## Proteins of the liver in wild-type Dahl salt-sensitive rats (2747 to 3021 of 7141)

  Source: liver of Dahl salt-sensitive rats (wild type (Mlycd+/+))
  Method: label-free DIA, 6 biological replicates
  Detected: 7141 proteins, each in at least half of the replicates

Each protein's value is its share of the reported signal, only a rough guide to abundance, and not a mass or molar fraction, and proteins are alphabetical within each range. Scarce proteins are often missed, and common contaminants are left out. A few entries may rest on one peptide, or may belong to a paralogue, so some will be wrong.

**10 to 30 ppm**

  A0A8I5ZKD4
  A0A8I6A1V1
  A0A8I6AH21
  A0A8I6ASM9
  A0A8I6AUZ6
  A0A8I6B4A1
  A0A8I6GJ67
  A0A8I6GLQ3
  Abcf3
  Abhd5
  Abtb1
  AC132020.1
  Acot4
  Add1
  Agfg1
  Ago1
  Ahcyl1
  Akr1c12l1
  Akt2
  Ap3s1
  Apex1
  Arfip1
  Arhgef1
  Armt1
  Arrb1
  Aspscr1
  Atad1
  Atp23
  Atpaf2
  B0K034
  B5DEY5
  Banf1
  Bola1
  C10h5orf15
  C2cd2l
  C8b
  Cavin2
  Cd48
  Cdc42bpb
  Cdh1
  Cdipt
  Ces1e
  Cgnl1
  Cherp
  Ciao3
  Cmpk2
  Cnot1
  Cog5
  Cog6
  Commd5
  Coq4
  Coq7
  Cpsf7
  Cstf2
  Ctps2
  Ctsh
  Ctss
  Cyp20a1
  Cyp2a3
  Cyp3a18
  Cyp3a62
  D3ZEN2
  D3ZKH2
  D4A533
  Ddx39a
  Def6
  Des
  Dhx16
  Dhx58
  Diablol1
  Dis3
  Dis3l2
  Dkc1
  Dnah2
  Dpp9
  Dsc2
  Dst
  Dync1li1
  Dynlrb1
  Ece1
  Elmo3
  Elmod2
  Emd
  ENSRNOG00000067897
  ENSRNOG00000068816
  Epb41l2
  Erc1
  Eri3
  Etl4
  Exog
  Exosc6
  F7F5P9
  Fam107b
  Fdx2
  Fhit
  Fkbp1a
  Focad
  Fryl
  Gfap
  Gimd1
  Gnpda1
  Golga5
  Gorasp2
  Gosr2
  Gpaa1
  Grb14
  Gucy1a1
  Hacd2
  Hax1
  Hbs1l
  Hcls1
  Hnrnph3
  Hook3
  Hspb8
  Htatsf1
  Idi1
  Igf2r
  Ik
  Ipo4
  Ipo9
  Isca1
  Itsn2
  Klc4
  Klkb1
  Lgals3
  Lgr4
  Lig3
  Lsm7
  Lsr
  Lyn
  Macf1
  Mad1l1
  Map2k4
  Map2k6
  Mapk14
  Mgat1
  Mib1
  Mlkl
  Mocos
  Mpi
  Mprip
  Mrpl14
  Mrpl2
  Mrpl24
  Mrpl28
  Mrpl38
  Mrpl39
  Mrpl42
  Mrpl58
  Mrpl9
  Mrps21
  Mrps30
  Mrps34
  Msmo1
  Myh11
  Nae1
  Nenf
  Nmnat1
  Nolc1
  Nop2
  Npc1
  Nr3c1
  Nsun2
  Nup155
  Nup160
  Nup214
  Ocln
  Opa3
  Osbpl9
  Ostc
  Paip1
  Pars2
  Pawr
  Pcmtd1
  Pdf
  Pdxk
  Phkb
  Phldb2
  Pik3c3
  Pik3r3
  Plbd2
  Ppfibp2
  Ppme1
  Ppp2r5e
  Ppp5c
  Ppt1
  Prmt1
  Prmt5
  Prpf6
  Prr3
  Prrc1
  Prune1
  Pspc1
  Ptprc
  Ptprf
  Pts
  Pusl1
  Q5BK80
  Q5M849
  Q5M860
  Q5XI86
  Rab3gap2
  Rabl3
  Rae1
  Rbm25l1
  Rdh10
  Reep3
  Rheb
  Rhot2
  Ric8a
  Rnf213
  Rtca
  Rwdd4
  S100a4
  S100a6
  S100a9
  Scamp2
  Scamp5
  Scyl1
  Sdf4
  Setd3
  Sh3glb1
  Sil1
  Slc23a1
  Slc25a51
  Slc27a1
  Slc40a1
  Slco1a1
  Smarcd2
  Snx32
  Sra1
  Srsf9
  Stap2
  Stmn1
  Stx12
  Stx18
  Stxbp2
  Taf5
  Taok3
  Tbc1d24
  Tbc1d9b
  Tbcc
  Tbce
  Tbrg4
  Tcirg1
  Tent5a
  Tm9sf1
  Tnxb
  Tor1a
  Tor1aip1
  Tpd52
  Tpk1
  Trip11
  Trmt10c
  Ttc4
  Ube2h
  Ube3a
  Ube3c
  Ubl4a
  Ubr2
  Vamp2
  Vps45
  Vti1a
  Washc2
  Washc5
  Wdr5
  Wipf1
  Wipi2
  Yes1
  Zc3h15
  Zfp36l1
  Zfpl1
  Znrd2
  Znrf2
  Zranb2